**Felis catus TMED9 (GOLD domain-containing protein)**

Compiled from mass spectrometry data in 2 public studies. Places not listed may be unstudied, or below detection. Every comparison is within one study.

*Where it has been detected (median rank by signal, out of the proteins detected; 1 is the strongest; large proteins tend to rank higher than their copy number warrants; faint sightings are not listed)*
  oocytes | no. 370 of 3200 (1 study)
  renal medulla | no. 1300 of 2400 (1 study)
  renal cortex | no. 1400 of 2600 (1 study)